# Lrpap1 (Alpha-2-macroglobulin receptor-associated protein) in Mus musculus (entries 1 to 240 of 480)

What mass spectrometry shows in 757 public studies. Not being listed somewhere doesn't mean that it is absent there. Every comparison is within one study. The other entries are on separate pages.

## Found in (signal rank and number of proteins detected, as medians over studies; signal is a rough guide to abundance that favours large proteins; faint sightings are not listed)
- BV-2 cells  rank 200 of 6000 (5 studies, 180 to 660)
- bone marrow-derived dendritic cells (Mus musculus with Murine coronavirus)  rank 140 of 2600 (1 study)
- macrophages  rank 210 of 5500 (2 studies, 100 to 320)
- spermatocytes  rank 260 of 7000 (1 study)
- cultured microglia  rank 320 of 7000 (1 study)
- blastocyst  rank 260 of 4200 (5 studies, 240 to 290)
- orthotopic ovarian tumor  rank 130 of 930 (1 study)
- kidney tubules  rank 420 of 6100 (2 studies, 400 to 430)
- cultured hippocampal neurons  rank 360 of 4400 (1 study)
- seminal vesicle  rank 130 of 560 (1 study)
- Hoxb8-derived macrophages  rank 400 of 5100 (2 studies, 390 to 420)
- mini-oocytes  rank 470 of 6000 (1 study)
- bone marrow inflammatory monocytes  rank 490 of 6700 (1 study)
- testis  rank 470 of 5500 (8 studies, middle half 410 to 530)
- epididymal white adipose tissue  rank 440 of 4800 (5 studies, 370 to 680)
- astrocytes  rank 530 of 6800 (2 studies, 400 to 660)
- kidney  rank 450 of 4800 (28 studies, middle half 380 to 660)
- full-grown oocytes  rank 380 of 3200 (2 studies, 260 to 490)
- N9 microglia  rank 540 of 6300 (1 study)
- skin fibroblasts  rank 500 of 5400 (1 study)
- pancreatic epithelial cells  rank 520 of 5400 (1 study)
- bone marrow-derived dendritic cells  rank 390 of 2900 (2 studies, 78 to 700)
- visceral adipose tissue  rank 580 of 6300 (2 studies, 350 to 810)
- pulmonary artery smooth muscle cells  rank 350 of 2200 (1 study)
- liver sinusoidal endothelial cells  rank 610 of 6500 (1 study)
- MII oocytes  rank 470 of 3800 (4 studies, 270 to 1600)
- gonadal white adipocytes  rank 670 of 7600 (1 study)
- GT1-7 cells  rank 470 of 3700 (1 study)
- IMG microglial cells  rank 680 of 7700 (2 studies, 650 to 720)
- sperm  rank 510 of 4200 (3 studies, 300 to 1000)
- cortical astrocytes  rank 520 of 3900 (2 studies, 290 to 740)
- cortical cultures  rank 560 of 4200 (1 study)
- urine  rank 410 of 2000 (1 study)
- renal proximal tubule cells  rank 420 of 2000 (1 study)
- pericytes  rank 650 of 5000 (1 study)
- peritoneal macrophages  rank 770 of 6800 (1 study)
- peritoneal exudate cells  rank 640 of 4700 (1 study)
- Y1 cells  rank 540 of 3400 (1 study)
- rectus femoris muscle  rank 480 of 2700 (1 study)
- liver-recruited macrophages  rank 640 of 4600 (1 study)
- forebrain excitatory neurons  rank 650 of 4700 (1 study)
- type II pneumocytes  rank 380 of 1600 (1 study)
- MIN6 cells  rank 720 of 5600 (2 studies, 210 to 1200)
- immortalized bone marrow-derived macrophages  rank 660 of 4400 (5 studies, 620 to 1100)
- calvarial osteoblasts  rank 700 of 4800 (1 study)
- morula  rank 500 of 2400 (4 studies, 260 to 750)
- Purkinje cells  rank 530 of 2600 (1 study)
- lens  rank 570 of 3100 (2 studies, 570 to 580)
- pluripotent stem cells  rank 880 of 7000 (1 study)
- bone marrow-derived macrophages  rank 640 of 3600 (13 studies, middle half 540 to 840)
- tenocytes  rank 850 of 6200 (1 study)
- colon epithelium (Mus musculus with Citrobacter rodentium)  rank 860 of 6300 (1 study)
- thoracic aorta  rank 970 of 7900 (1 study)
- oocytes  rank 500 of 2000 (7 studies, 180 to 1500)
- 1-cell embryo  rank 490 of 2000 (2 studies)
- metaphase II oocytes  rank 450 of 1600 (1 study)
- cortico-hippocampal neurons  rank 680 of 3800 (1 study)
- NSC-34 cells  rank 900 of 6300 (1 study)
- cortical cultures (Mus musculus with Human alphaherpesvirus 1)  rank 730 of 4100 (1 study)
- diaphragm  rank 890 of 6100 (1 study)
- subcutaneous adipose tissue  rank 910 of 6200 (2 studies, 660 to 1200)
- podocytes  rank 870 of 5500 (2 studies, 780 to 950)
- CGR8 cells  rank 920 of 6000 (1 study)
- hepatocytes  rank 970 of 6600 (3 studies, 180 to 1200)
- cardiac outflow tract  rank 940 of 6200 (1 study)
- fibroblasts  rank 960 of 6400 (2 studies, 570 to 1300)
- oocytes and preimplantation embryos  rank 630 of 2600 (1 study)
- spinal cord stem cell cultures  rank 860 of 4900 (1 study)
- round spermatids  rank 970 of 6100 (2 studies, 610 to 1300)
- preosteoclasts  rank 940 of 5600 (1 study)
- heart left ventricle  rank 860 of 4600 (4 studies, 620 to 1100)
- dorsal root ganglion macrophages  rank 560 of 1900 (1 study)
- gonadal white adipose tissue  rank 420 of 1000 (1 study)
- ovary  rank 1100 of 6900 (2 studies, 970 to 1200)
- embryonic cerebral cortex  rank 1000 of 6200 (2 studies)
- alveolar type 2 cells  rank 800 of 3700 (1 study)
- superior mesenteric artery  rank 650 of 2400 (1 study)
- primary myoblasts  rank 940 of 5000 (2 studies, 870 to 1000)
- Hoxb8 progenitor cells  rank 920 of 4800 (1 study)
- J774A.1 cells  rank 1000 of 5900 (1 study)
- muscle  rank 810 of 3500 (2 studies)
- embryo  rank 1000 of 5400 (2 studies, 890 to 1100)
- blood progenitor cells  rank 1300 of 8300 (1 study)
- Renca cells  rank 420 of 920 (1 study)
- kidney (Mus musculus with Mouse kidney parvovirus)  rank 630 of 2100 (1 study)
- NIH-3T3 cells  rank 960 of 4600 (8 studies, middle half 830 to 1400)
- C2C12 cells  rank 1100 of 6100 (2 studies, 890 to 1300)
- gastruloids  rank 1000 of 5000 (1 study)
- dorsal root ganglion  rank 1300 of 7900 (3 studies, 980 to 1400)
- right atrium  rank 1100 of 5500 (2 studies, 920 to 1200)
- immortalized macrophages  rank 850 of 3400 (2 studies, 610 to 1100)
- left atrium  rank 1100 of 5300 (2 studies, 930 to 1200)
- C2C12 myotubes  rank 880 of 3700 (4 studies, 700 to 1000)
- spinal cord neural stem cells  rank 1100 of 5400 (1 study)
- mesangial cells  rank 880 of 3500 (1 study)
- primary hepatocytes  rank 1000 of 4900 (2 studies, 400 to 1700)
- cortical projection neurons  rank 570 of 1400 (1 study)
- forebrain  rank 1000 of 4700 (2 studies, 950 to 1100)
- cortical neurons  rank 1100 of 5200 (8 studies, middle half 1000 to 1500)
- lung fibroblasts  rank 1300 of 7100 (1 study)
- bEnd.3 cells  rank 1100 of 5300 (2 studies, 970 to 1300)
- cardiomyocytes  rank 1200 of 5800 (2 studies, 660 to 1700)
- circle of Willis  rank 970 of 4000 (1 study)
- alveolar macrophages  rank 980 of 4000 (1 study)
- splenic red pulp macrophages  rank 1200 of 6400 (1 study)
- adipose tissue  rank 1300 of 6500 (1 study)
- small cell lung cancer cells  rank 1200 of 5700 (1 study)
- Th2 cells  rank 1300 of 7200 (2 studies, 1200 to 1500)
- bone marrow-derived macrophages (Mus musculus with Mycobacterium avium)  rank 730 of 2100 (1 study)
- aorta  rank 950 of 3600 (5 studies, 660 to 1400)
- subcutaneous white adipose tissue  rank 1200 of 6100 (3 studies, 1100 to 1900)
- cardiac endothelial cells  rank 740 of 2100 (1 study)
- glomerulus  rank 1000 of 4100 (4 studies, 430 to 1700)
- AML cells  rank 1200 of 5600 (1 study)
- embryonic stem cells  rank 1100 of 4900 (26 studies, middle half 810 to 1600)
- lung  rank 1200 of 5400 (20 studies, middle half 840 to 1600)
- pancreatic islets  rank 1200 of 5700 (6 studies, 360 to 1800)
- reprogrammed hepatocytes  rank 1000 of 3800 (1 study)
- femur  rank 1300 of 6200 (1 study)
- neural stem cells  rank 990 of 3600 (4 studies, 620 to 2200)
- TtT/GF cells  rank 740 of 2000 (1 study)
- lymph node fibroblastic reticular cells  rank 880 of 2800 (1 study)
- spermatogonia  rank 1300 of 5900 (2 studies)
- Neuro-2a cells  rank 1400 of 6900 (3 studies, 1300 to 1900)
- colon epithelial cells  rank 1200 of 4700 (5 studies, 1000 to 2600)
- RAW264.7 cells  rank 1100 of 3800 (6 studies, 31 to 1900)
- lung tumor  rank 1200 of 5000 (2 studies, 1000 to 1400)
- intestine  rank 1500 of 7600 (3 studies, 760 to 1700)
- nucleus accumbens  rank 1300 of 5400 (1 study)
- inhibitory forebrain neurons  rank 1100 of 3800 (1 study)
- brain endothelial cells  rank 1200 of 4300 (5 studies, 530 to 1200)
- microglia  rank 1300 of 5200 (9 studies, middle half 770 to 1600)
- B16-F10 cells  rank 1500 of 7400 (1 study)
- prefrontal cortex  rank 1300 of 5600 (4 studies, 1200 to 1600)
- hippocampal neurons  rank 1500 of 7300 (2 studies, 990 to 2100)
- B16 cells  rank 1400 of 5600 (1 study)
- dentate gyrus granule cell layer  rank 1100 of 3700 (1 study)
- hippocampal CA pyramidal cell layer  rank 1100 of 3800 (1 study)
- embryonic fibroblasts  rank 1300 of 5300 (24 studies, middle half 780 to 1600)
- gonadal adipose tissue  rank 1500 of 6400 (1 study)
- thalamus  rank 1700 of 8800 (1 study)
- kidney medullary cells  rank 1200 of 4200 (1 study)
- aortic arch  rank 830 of 1900 (2 studies, 330 to 1300)
- 3T3-L1 adipocytes  rank 1000 of 3000 (1 study)
- mast cells  rank 1500 of 6600 (1 study)
- Th17 cells  rank 1500 of 6000 (1 study)
- activated splenocytes  rank 1300 of 5000 (1 study)
- forearm bone  rank 1500 of 6400 (1 study)
- cornea  rank 640 of 1100 (1 study)
- stomach  rank 1700 of 7700 (3 studies, 1400 to 3200)
- tendon  rank 1000 of 3000 (2 studies, 760 to 1300)
- extensor digitorum longus muscle  rank 1100 of 3400 (2 studies, 1000 to 1200)
- cochlea  rank 700 of 1300 (1 study)
- head  rank 1500 of 5800 (1 study)
- quadriceps muscle  rank 1100 of 3100 (3 studies)
- cortical neurons (Mus musculus with West Nile virus)  rank 1400 of 4800 (1 study)
- gastrocnemius muscle  rank 1100 of 3100 (6 studies, 420 to 1400)
- pelvis  rank 1500 of 6100 (1 study)
- BMA3.1A7 cells  rank 1500 of 5500 (1 study)
- E0771 cells  rank 1500 of 6000 (1 study)
- germinal vesicle oocytes  rank 1200 of 3800 (2 studies, 430 to 2000)
- retina  rank 1300 of 4500 (10 studies, middle half 1300 to 1600)
- spinal cord macrophages  rank 1800 of 8400 (1 study)
- hematopoietic progenitor cells  rank 1600 of 6600 (1 study)
- liver  rank 1400 of 4800 (86 studies, middle half 1000 to 1600)
- muscle-tendon junction  rank 1200 of 3400 (1 study)
- neural progenitor cells  rank 1400 of 4600 (2 studies, 980 to 1800)
- skeletal muscle  rank 1200 of 3500 (14 studies, middle half 1100 to 1400)
- kidney glomerulus  rank 1900 of 8800 (1 study)
- LM3 cells  rank 1600 of 5800 (1 study)
- leukemia stem cells  rank 1600 of 6100 (2 studies, 1100 to 2100)
- lineage-negative bone marrow cells  rank 1300 of 4000 (1 study)
- 8-cell embryo  rank 1300 of 3900 (2 studies, 1000 to 1500)
- brain  rank 1500 of 5000 (43 studies, middle half 1100 to 1800)
- embryo head  rank 1800 of 7400 (1 study)
- neuroblastoma tumor  rank 1900 of 8200 (2 studies, 1500 to 2300)
- ear dermis  rank 940 of 2000 (1 study)
- intestinal crypts  rank 1400 of 4100 (1 study)
- glomerular endothelial cells  rank 1400 of 4000 (1 study)
- hypothalamus  rank 1700 of 6200 (6 studies, 820 to 2300)
- monocytic MDSCs  rank 930 of 1900 (1 study)
- late 1-cell embryo  rank 1600 of 5200 (2 studies, 1000 to 2100)
- back skin dermis  rank 940 of 1900 (1 study)
- heart  rank 1300 of 3800 (28 studies, middle half 950 to 1800)
- MEF cells  rank 1500 of 5100 (1 study)
- spleen  rank 1800 of 6600 (11 studies, middle half 1400 to 2500)
- tibialis anterior muscle  rank 970 of 2000 (3 studies, 450 to 1700)
- cerebral cortex  rank 1500 of 4800 (14 studies, middle half 1300 to 1800)
- mammary xenograft tumor (Homo sapiens with Mus musculus)  rank 2000 of 8100 (1 study)
- colon  rank 1700 of 6100 (6 studies, 1400 to 2900)
- Pfa1 embryonic fibroblasts  rank 1200 of 2800 (1 study)
- somites  rank 1900 of 7500 (1 study)
- bone marrow monocytes  rank 1400 of 4100 (1 study)
- activated T cells  rank 1100 of 2300 (1 study)
- striatum  rank 1700 of 6100 (6 studies, 1400 to 2700)
- peritoneal mast cells  rank 1500 of 4700 (1 study)
- gastric epithelial cells  rank 1500 of 4400 (1 study)
- kidney cortex  rank 930 of 1700 (2 studies, 680 to 1200)
- forepaw  rank 1300 of 3500 (1 study)
- brainstem  rank 1600 of 5000 (2 studies, 1000 to 2200)
- cortical GFP-negative cells  rank 1400 of 3900 (2 studies, 1100 to 1800)
- neural retina  rank 1800 of 6200 (2 studies, 1100 to 2500)
- anterior presomitic mesoderm  rank 2000 of 7500 (1 study)
- Paneth cells (Mus musculus with Salmonella enterica)  rank 1600 of 4600 (1 study)
- mIMCD-3 cells  rank 1600 of 5100 (2 studies, 930 to 2300)
- sciatic nerve  rank 1900 of 6700 (4 studies, 1500 to 2500)
- primary neurons  rank 2200 of 9200 (1 study)
- cerebellum  rank 1600 of 4500 (10 studies, middle half 1400 to 1900)
- aortic root  rank 1200 of 2400 (1 study)
- muscle stem cells  rank 1800 of 5900 (2 studies, 1500 to 2200)
- soleus muscle  rank 1600 of 4500 (6 studies, 1000 to 2500)
- cortex  rank 1600 of 4200 (3 studies, 1400 to 2600)
- prostate  rank 1300 of 3100 (2 studies, 1300 to 1400)
- lens fiber cells  rank 1200 of 2300 (1 study)
- blood basophils  rank 1500 of 3700 (1 study)
- Paneth cells  rank 1700 of 4600 (1 study)
- EpH4 cells  rank 1100 of 1800 (1 study)
- frontal cortex  rank 1800 of 5400 (2 studies, 1400 to 2300)
- hippocampus  rank 1600 of 4300 (40 studies, middle half 1200 to 2000)
- MH22a cells  rank 2000 of 6300 (1 study)
- intestinal organoids  rank 1800 of 5300 (2 studies, 1500 to 2200)
- cytotoxic T cells  rank 2000 of 6600 (5 studies, 1800 to 2400)
- NCU10K cells  rank 1500 of 3600 (1 study)
- left ventricle  rank 1800 of 4900 (4 studies, 1000 to 2100)
- heart infarct border zone  rank 1400 of 2900 (1 study)
- cecum  rank 1600 of 4200 (1 study)
- posterior presomitic mesoderm  rank 2200 of 7400 (1 study)
- mixed forebrain culture  rank 1500 of 3300 (1 study)
- synovial fluid cells  rank 1400 of 3100 (1 study)
- pancreas  rank 2200 of 7400 (2 studies, 1800 to 2600)
- CLU177 cells  rank 1600 of 4100 (1 study)
- neocortex  rank 1800 of 5100 (1 study)
- right ventricle  rank 1800 of 4900 (3 studies, 1100 to 2400)
- kidney abscess (Mus musculus with Staphylococcus aureus)  rank 1200 of 2100 (1 study)
- skin  rank 1300 of 2700 (3 studies, 890 to 1800)
- paw skin  rank 2200 of 6900 (2 studies, 1900 to 2500)
- lymph node T cells  rank 2200 of 7000 (1 study)
- Hoxb8-derived neutrophils  rank 1700 of 3900 (1 study)
- lung neutrophils  rank 1700 of 4000 (2 studies, 1000 to 2300)
- fetal liver HSPCs  rank 1600 of 3800 (1 study)